# Rattus norvegicus Mfsd1 Lysosomal dipeptide transporter MFSD1

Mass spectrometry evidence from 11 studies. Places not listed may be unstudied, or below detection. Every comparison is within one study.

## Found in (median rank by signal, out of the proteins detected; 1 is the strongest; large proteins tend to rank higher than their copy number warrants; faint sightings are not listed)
- NR8383 cells | no. 760 of 6000 (1 study)
- bone marrow mesenchymal stromal cells | no. 1300 of 7300 (1 study)
- R28 cells | no. 1400 of 4200 (1 study)
- cultured neuronal cells | no. 3400 of 6300 (1 study)
- INS-1E cells | no. 4300 of 10000 (1 study)
- INS-1 cells | no. 3200 of 5000 (1 study)
- kidney | no. 3500 of 5300 (2 studies, 1700 to 5400)
- cardiomyocytes | no. 3800 of 5500 (1 study)

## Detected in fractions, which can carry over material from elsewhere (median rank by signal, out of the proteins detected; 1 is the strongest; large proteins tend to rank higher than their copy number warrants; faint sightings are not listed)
- L6 myoblasts, membranes | no. 1600 of 6200 (1 study)
- INS-1E cells, membranes | no. 2400 of 9300 (1 study)

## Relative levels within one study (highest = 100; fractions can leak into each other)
- fractions of INS-1E cells: membranes 100, nucleus 76, whole 40, cytoplasm 3

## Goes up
- angiotumoroids of primary rat breast tumor cells co-cultured with adipose-derived microvascular fragments in low-attachment culture vs spheroids of rat adipose-derived microvascular fragments grown in low-attachment culture | angiotumoroid (tumor cells plus microvascular fragments) vs microvascular fragment spheroid | 1.8x (n=4)

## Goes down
- membrane-enriched fraction of rat L6 myoblast cell line differentiated into myotubes | 7-day myotubes vs undifferentiated myoblasts | 1.6x (n=3)

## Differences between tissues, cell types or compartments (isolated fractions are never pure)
- Rattus norvegicus INS-1E cells | cytoplasm vs total lysate | 19x lower (n=3)
- Rattus norvegicus INS-1E cells | membrane fraction vs total lysate | 2x higher (n=3)
- Rattus norvegicus INS-1E cells | nucleus vs total lysate | 1.8x higher (n=3)